**VPS16 – Vacuolar protein sorting-associated protein 16 homolog, Bos taurus [Q5E9L7]**

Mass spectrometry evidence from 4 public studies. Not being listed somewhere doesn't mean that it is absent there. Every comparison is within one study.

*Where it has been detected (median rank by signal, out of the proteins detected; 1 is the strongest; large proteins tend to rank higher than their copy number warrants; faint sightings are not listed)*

granulosa cells [#1700 of 4100 (1 study)]
kidney [#2500 of 5200 (1 study)]
arcuate nucleus [#2300 of 4300 (1 study)]
anterior pituitary [#2600 of 3800 (1 study)]